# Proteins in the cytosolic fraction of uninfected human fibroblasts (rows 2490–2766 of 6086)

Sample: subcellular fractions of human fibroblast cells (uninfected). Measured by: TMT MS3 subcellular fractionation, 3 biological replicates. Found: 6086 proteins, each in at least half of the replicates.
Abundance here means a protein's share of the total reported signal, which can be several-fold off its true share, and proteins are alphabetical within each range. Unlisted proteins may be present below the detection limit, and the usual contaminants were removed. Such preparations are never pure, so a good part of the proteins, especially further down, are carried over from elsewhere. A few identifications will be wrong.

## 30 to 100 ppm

| Gene | Protein id | Usual location |
| --- | --- | --- |
| ABI2 | Q9NYB9 | cytoplasm and nucleus |
| ACTBL2 | Q562R1 | cytoplasm and cytoskeleton |
| ADO | Q96SZ5 |  |
| ADSS1 | Q8N142 | cytoplasm |
| AGO2 | Q9UKV8 | cytoplasm and p-body |
| AKR1B10 | O60218 | lysosome and secreted |
| AKR1C3 | P42330 | cytoplasm |
| AKT1S1 | Q96B36 | cytoplasm and cytosol |
| ALKBH8 | Q96BT7 | cytoplasm and nucleus |
| ANKRD44 | Q8N8A2 |  |
| ANKZF1 | Q9H8Y5 | cytoplasm |
| AP4E1 | Q9UPM8 | Golgi |
| ARHGAP22 | Q7Z5H3 | cytoplasm and nucleus |
| ARHGAP24 | Q8N264 | cytoplasm and cytoskeleton |
| ARK2N | Q96B23 | nucleus |
| ARL6 | Q9H0F7 | cell projection and cilium membrane |
| ASCC1 | Q8N9N2 | nucleus |
| ASCC2 | Q9H1I8 | nucleus |
| ATP1B3 | P54709 | apical cell membrane and basolateral cell membrane |
| ATRX | P46100 | nucleus and chromosome |
| BAG4 | O95429 | cytoplasm |
| BICD1 | Q96G01 | Golgi |
| BPTF | Q12830 | cytoplasm and nucleus |
| C12orf57 | Q99622 | cytoplasm |
| CAMKK2 | Q96RR4 | nucleus and cytoplasm |
| CCN2 | P29279 | secreted and extracellular space |
| CCND1 | P24385 | nucleus and cytoplasm |
| CDC25B | P30305 | cytoplasm and cytoskeleton |
| CDK5RAP3 | Q96JB5 | endoplasmic reticulum and cytoplasm |
| CEP41 | Q9BYV8 | cytoplasm and cytoskeleton |
| CHERP | Q8IWX8 | cytoplasm and perinuclear region |
| CHMP1B | Q7LBR1 | cytoplasm and cytosol |
| CKAP2L | Q8IYA6 | cytoplasm and cytoskeleton |
| CLEC16A | Q2KHT3 | endosome membrane and lysosome |
| COL14A1 | Q05707 | secreted and extracellular space |
| COL5A1 | P20908 | secreted and extracellular space |
| COMMD4 | Q9H0A8 | cytoplasm and nucleus |
| CPSF1 | Q10570 | nucleus and nucleoplasm |
| CROCC | Q5TZA2 | cytoplasm and cytoskeleton |
| CRTAP | O75718 | secreted and extracellular space |
| CTR9 | Q6PD62 | nucleus |
| CUL7 | Q14999 | cytoplasm and cytoskeleton |
| CUX1 | P39880 | nucleus |
| CYCS | P99999 | mitochondrion |
| DBR1 | Q9UK59 | nucleus |
| DCAF1 | Q9Y4B6 | cytoplasm and nucleus |
| DCP1B | Q8IZD4 | cytoplasm and nucleus |
| DCTN5 | Q9BTE1 | cytoplasm and cytoskeleton |
| DDX3Y | O15523 | cytoplasm and nucleus |
| DENND2B | P78524 | cytoplasm and cell cortex |
| DENND3 | A2RUS2 | cytoplasm |
| DHX16 | O60231 | nucleus and nucleoplasm |
| DIP2A | Q14689 | cell membrane and mitochondrion |
| DNAAF10 | Q96MX6 | dynein axonemal particle |
| DNAJB11 | Q9UBS4 | endoplasmic reticulum |
| DNAJB12 | Q9NXW2 | endoplasmic reticulum and nucleus |
| DPCD | Q9BVM2 |  |
| DRG1 | Q9Y295 | nucleus and cytoplasm |
| DTNBP1 | Q96EV8 | cytoplasm and cytoplasmic vesicle membrane |
| DTX3L | Q8TDB6 | cytoplasm and nucleus |
| DUS2 | Q9NX74 | cytoplasm and endoplasmic reticulum |
| EEFSEC | P57772 | cytoplasm and nucleus |
| ELAVL1 | Q15717 | cytoplasm and nucleus |
| ENO3 | P13929 | cytoplasm |
| ETFA | P13804 | mitochondrion |
| ETHE1 | O95571 | cytoplasm and nucleus |
| EVI5 | O60447 | nucleus and cytoplasm |
| EXOC1 | Q9NV70 | midbody and midbody ring |
| EXOC3 | O60645 | cytoplasm and perinuclear region |
| EXOC5 | O00471 | cytoplasm and midbody |
| EXOC8 | Q8IYI6 | cytoplasm and perinuclear region |
| EXOSC2 | Q13868 | cytoplasm and nucleus |
| FARP1 | Q9Y4F1 | cell membrane and synapse |
| FIGNL1 | Q6PIW4 | nucleus and cytoplasm |
| FILIP1L | Q4L180 | cytoplasm and membrane |
| FKBP7 | Q9Y680 | endoplasmic reticulum |
| FRMD6 | Q96NE9 | cytoplasm and cell membrane |
| FSTL1 | Q12841 | secreted |
| FTL | P02792 | cytoplasmic vesicle and autophagosome |
| GARRE1 | O15063 | cytoplasm and p-body |
| GATD3 | P0DPI2 | mitochondrion |
| GFM1 | Q96RP9 | mitochondrion |
| GLI2 | P10070 | nucleus and cytoplasm |
| GNAI2 | P04899 | cytoplasm and cytoskeleton |
| GNS | P15586 | lysosome |
| GPRASP2 | Q96D09 |  |
| GRK2 | P25098 | cytoplasm and cell membrane |
| GRPEL1 | Q9HAV7 | mitochondrion |
| GRSF1 | Q12849 | mitochondrion and cytoplasm |
| GSTCD | Q8NEC7 | cytoplasm |
| GSTM4 | Q03013 | cytoplasm |
| GTF2B | Q00403 | nucleus and chromosome |
| GTF2E2 | P29084 | nucleus |
| GTF3C4 | Q9UKN8 | nucleus |
| GTPBP4 | Q9BZE4 | nucleus and nucleolus |
| GUK1 | Q16774 | photoreceptor inner segment and cytoplasm |
| H6PD | O95479 | endoplasmic reticulum |
| HABP4 | Q5JVS0 | nucleus and cytoplasm |
| HDAC5 | Q9UQL6 | nucleus and cytoplasm |
| HDDC2 | Q7Z4H3 |  |
| HPS6 | Q86YV9 | microsome membrane and cytoplasm |
| HSD17B10 | Q99714 | mitochondrion |
| IFT25 | Q9Y547 | cell projection and cilium |
| ILKAP | Q9H0C8 | cytoplasm |
| IMPACT | Q9P2X3 | cytoplasm |
| IQSEC1 | Q6DN90 | cytoplasm and nucleus |
| IRF2BP1 | Q8IU81 | nucleus |
| IRF2BPL | Q9H1B7 | nucleus |
| IRS1 | P35568 | cytoplasm and nucleus |
| KCTD5 | Q9NXV2 | cytoplasm and cytosol |
| KIFAP3 | Q92845 |  |
| KNSTRN | Q9Y448 | nucleus and chromosome |
| KTI12 | Q96EK9 |  |
| LAMA4 | Q16363 | secreted and extracellular space |
| LARP4B | Q92615 | cytoplasm and cytosol |
| LSG1 | Q9H089 | cytoplasm and endoplasmic reticulum |
| LSM14B | Q9BX40 | cytoplasm and cytoplasmic ribonucleoprotein granule |
| LSM2 | Q9Y333 | nucleus |
| LSS | P48449 | endoplasmic reticulum |
| LYPLA1 | O75608 | cytoplasm and cell membrane |
| MADD | Q8WXG6 | cell membrane and cytoplasm |
| MAP1LC3B | Q9GZQ8 | cytoplasmic vesicle and autophagosome membrane |
| MAP2K4 | P45985 | cytoplasm and nucleus |
| MAP3K4 | Q9Y6R4 | cytoplasm and perinuclear region |
| MAP3K6 | O95382 |  |
| MAP4K4 | O95819 | cytoplasm |
| MAPKAP1 | Q9BPZ7 | cell membrane and endoplasmic reticulum |
| MARCKSL1 | P49006 | cytoplasm and cytoskeleton |
| MIER1 | Q8N108 | nucleus and cytoplasm |
| MINDY3 | Q9H8M7 | nucleus |
| MKRN2 | Q9H000 | cytoplasm and nucleus |
| MMP14 | P50281 | cell membrane and melanosome |
| MOB1B | Q7L9L4 | cytoplasm and nucleus |
| MPP1 | Q00013 | cell membrane and cell projection |
| MSRB3 | Q8IXL7 | endoplasmic reticulum and mitochondrion |
| MYO9A | B2RTY4 | membrane and cytoplasm |
| NACC1 | Q96RE7 | nucleus and cytoplasm |
| NAV2 | Q8IVL1 | nucleus |
| NCAPG2 | Q86XI2 | nucleus |
| NDE1 | Q9NXR1 | cytoplasm and cytoskeleton |
| NECAP1 | Q8NC96 | cytoplasmic vesicle and clathrin-coated vesicle membrane |
| NECAP2 | Q9NVZ3 | cytoplasmic vesicle and clathrin-coated vesicle membrane |
| NEDD1 | Q8NHV4 | cytoplasm and cytoskeleton |
| NFATC2IP | Q8NCF5 | nucleus and cytoplasm |
| NIPBL | Q6KC79 | nucleus and chromosome |
| NME7 | Q9Y5B8 | cytoplasm and cytoskeleton |
| NRP1 | O14786 | secreted and mitochondrion |
| NUDT12 | Q9BQG2 | cytoplasm and peroxisome |
| NUP160 | Q12769 | nucleus and nuclear pore complex |
| NUP85 | Q9BW27 | nucleus and nuclear pore complex |
| NXF1 | Q9UBU9 | nucleus and nucleoplasm |
| OAS3 | Q9Y6K5 | cytoplasm and nucleus |
| OSBPL6 | Q9BZF3 | cytoplasm and cytosol |
| OSGEP | Q9NPF4 | cytoplasm and nucleus |
| OTUD4 | Q01804 | cytoplasm and nucleus |
| OTUD6B | Q8N6M0 |  |
| OTUD7B | Q6GQQ9 | cytoplasm and nucleus |
| OTULIN | Q96BN8 | cytoplasm |
| P3H3 | Q8IVL6 | endoplasmic reticulum |
| PAAT | Q9H8K7 | cytoplasm and mitochondrion |
| PALS1 | Q8N3R9 | Golgi and cell membrane |
| PANK2 | Q9BZ23 | mitochondrion and nucleus |
| PBLD | P30039 |  |
| PC | P11498 | mitochondrion |
| PDCD4 | Q53EL6 | nucleus and cytoplasm |
| PDE1C | Q14123 | lysosome |
| PDLIM2 | Q96JY6 | cytoplasm and nucleus |
| PDPK1 | O15530 | cytoplasm and nucleus |
| PHKA2 | P46019 | cell membrane |
| PHKB | Q93100 | cell membrane |
| PIK3R1 | P27986 |  |
| PIKFYVE | Q9Y2I7 | endosome membrane and early endosome membrane |
| PLK1 | P53350 | nucleus and chromosome |
| PLOD3 | O60568 | rough endoplasmic reticulum and endoplasmic reticulum |
| PLXNA1 | Q9UIW2 | cell membrane |
| PNO1 | Q9NRX1 | nucleus and nucleolus |
| PNPT1 | Q8TCS8 | cytoplasm and mitochondrion |
| POFUT1 | Q9H488 | endoplasmic reticulum |
| POFUT2 | Q9Y2G5 | endoplasmic reticulum and Golgi |
| POLD3 | Q15054 | cytoplasm and nucleus |
| POLR2C | P19387 | nucleus |
| POLR2H | P52434 | nucleus and nucleolus |
| POLR2M | P0CAP2 | nucleus |
| POMP | Q9Y244 | cytoplasm and cytosol |
| POR | P16435 | endoplasmic reticulum |
| PPIF | P30405 | mitochondrion |
| PRC1 | O43663 | nucleus and cytoplasm |
| PRP4K | Q13523 | nucleus and chromosome |
| PRPF4 | O43172 | nucleus |
| PTGS1 | P23219 | microsome membrane and endoplasmic reticulum |
| PTPN1 | P18031 | endoplasmic reticulum |
| PURA | Q00577 | nucleus |
| PUS7L | Q9H0K6 |  |
| QRICH1 | Q2TAL8 | nucleus and cytoplasm |
| QTRT1 | Q9BXR0 | cytoplasm and mitochondrion |
| QTRT2 | Q9H974 | cytoplasm and mitochondrion |
| RAB3B | P20337 | cell membrane and Golgi |
| RABGAP1L | Q5R372 | cytoplasmic vesicle and early endosome |
| RAE1 | P78406 | cytoplasm and nucleus |
| RALB | P11234 | cell membrane and midbody |
| RAPGEF1 | Q13905 | early endosome |
| RASA3 | Q14644 | cell membrane |
| RBM28 | Q9NW13 | nucleus and nucleolus |
| RBM4 | Q9BWF3 | nucleus and nucleolus |
| RCN3 | Q96D15 | endoplasmic reticulum |
| RELB | Q01201 | nucleus and cytoplasm |
| RFC2 | P35250 | nucleus |
| RFC5 | P40937 | nucleus |
| RIMOC1 | A6NDU8 | cytoplasm and cytosol |
| RND3 | P61587 | Golgi |
| RPL27 | P61353 | cytoplasm and cytosol |
| RPL36 | Q9Y3U8 | cytoplasm and cytosol |
| RPS20 | P60866 | cytoplasm |
| RPS6KA1 | Q15418 | nucleus and cytoplasm |
| RPS6KB1 | P23443 | synapse and synaptosome |
| RRAGB | Q5VZM2 | cytoplasm and lysosome |
| RTN3 | O95197 | endoplasmic reticulum and Golgi |
| S100A10 | P60903 |  |
| SCRN3 | Q0VDG4 |  |
| SH3BP5L | Q7L8J4 |  |
| SIPA1L1 | O43166 | cytoplasm and cytoskeleton |
| SLTM | Q9NWH9 | nucleus |
| SMAD3 | P84022 | cytoplasm and nucleus |
| SMG9 | Q9H0W8 |  |
| SMYD3 | Q9H7B4 | cytoplasm and nucleus |
| SNRPD2 | P62316 | cytoplasm and cytosol |
| SNRPD3 | P62318 | cytoplasm and cytosol |
| SNW1 | Q13573 | nucleus |
| SNX17 | Q15036 | cytoplasm and early endosome |
| SNX4 | O95219 | early endosome membrane |
| SORBS3 | O60504 | cell junction and cytoplasm |
| SOS1 | Q07889 |  |
| SPARC | P09486 | secreted and extracellular space |
| SPC25 | Q9HBM1 | nucleus and chromosome |
| SPEN | Q96T58 | nucleus |
| SRPK2 | P78362 | cytoplasm and nucleus |
| SRSF4 | Q08170 | nucleus |
| SRXN1 | Q9BYN0 | cytoplasm |
| STAG2 | Q8N3U4 | nucleus and chromosome |
| STT3B | Q8TCJ2 | endoplasmic reticulum |
| SYDE1 | Q6ZW31 |  |
| TANK | Q92844 | cytoplasm |
| TAOK1 | Q7L7X3 | cytoplasm |
| TBCEL | Q5QJ74 | cytoplasm and cytoskeleton |
| TBL1XR1 | Q9BZK7 | nucleus |
| TEP1 | Q99973 | nucleus and chromosome |
| TERF2IP | Q9NYB0 | nucleus and cytoplasm |
| TERT | O14746 | nucleus and nucleolus |
| TFIP11 | Q9UBB9 | cytoplasm and nucleus |
| TRAF6 | Q9Y4K3 | cytoplasm and cell cortex |
| TRAP1 | Q12931 | mitochondrion |
| TSC22D4 | Q9Y3Q8 | nucleus and cytoplasm |
| TTC28 | Q96AY4 | cytoplasm and cytoskeleton |
| TTC39C | Q8N584 |  |
| TTI2 | Q6NXR4 |  |
| TXNDC12 | O95881 | endoplasmic reticulum |
| UBE2D3 | P61077 | cell membrane and endosome membrane |
| UBL4A | P11441 | cytoplasm and cytosol |
| UFC1 | Q9Y3C8 |  |
| VPS36 | Q86VN1 | cytoplasm and endosome |
| VPS51 | Q9UID3 | Golgi and recycling endosome |
| VPS8 | Q8N3P4 | early endosome |
| WBP4 | O75554 | nucleus |
| WDFY1 | Q8IWB7 | early endosome |
| WDR12 | Q9GZL7 | nucleus and nucleolus |
| WDR45 | Q9Y484 | preautophagosomal structure and cytoplasm |
| WDR55 | Q9H6Y2 | nucleus and nucleolus |
| WIPI2 | Q9Y4P8 | preautophagosomal structure membrane |
| WNT5A | P41221 | secreted and extracellular space |
| WRAP53 | Q9BUR4 | nucleus and cajal body |
| WRNIP1 | Q96S55 | nucleus and cytoplasm |
| XIAP | P98170 | cytoplasm and nucleus |
| XRCC1 | P18887 | nucleus and chromosome |
| ZC3H15 | Q8WU90 | cytoplasm and nucleus |
| ZC3H18 | Q86VM9 | nucleus |
| ZFAND1 | Q8TCF1 | cytoplasm and stress granule |
| ZFYVE1 | Q9HBF4 | Golgi and endoplasmic reticulum |